Coagulation factor XIII A chain (F13A1), Canis lupus

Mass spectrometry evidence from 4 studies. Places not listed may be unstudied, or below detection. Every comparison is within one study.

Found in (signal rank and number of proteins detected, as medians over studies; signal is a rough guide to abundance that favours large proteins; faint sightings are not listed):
mammary tumor | rank 150 of 2000 (1 study)
mammary gland stroma | rank 100 of 160 (1 study)
blood plasma | rank 130 of 220 (1 study)
cerebrospinal fluid | rank 670 of 1000 (1 study)

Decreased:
laser-capture microdissected stroma of canine simple mammary carcinoma tissue | cancer-associated stroma vs matched normal stroma | 2.9-fold (n=14)